**Ixodes ricinus Putative til domain protein (A0A0K8RMJ2)**

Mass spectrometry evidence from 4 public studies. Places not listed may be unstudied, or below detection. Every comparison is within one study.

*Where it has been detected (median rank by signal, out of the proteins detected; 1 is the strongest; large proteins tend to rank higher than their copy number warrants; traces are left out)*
hemocytes; rank 61 of 220 (1 study)
midgut; rank 270 of 620 (2 studies, 92 to 450)

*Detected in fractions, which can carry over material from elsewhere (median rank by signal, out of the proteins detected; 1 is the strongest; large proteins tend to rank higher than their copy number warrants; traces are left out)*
saliva (Ixodes ricinus with Mus musculus); rank 17 of 77 (1 study)

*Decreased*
midgut of Ixodes ricinus nymphs; two days of feeding vs unfed: quantified only in unfed (n=3)
midgut of Ixodes ricinus nymphs; fully fed vs unfed: quantified only in unfed (n=3)
midgut of adult female Ixodes ricinus ticks; 3 days of feeding vs unfed: quantified only in Unfed (n=3)
midgut of adult female Ixodes ricinus ticks; 5 days of feeding vs unfed: quantified only in Unfed (n=3)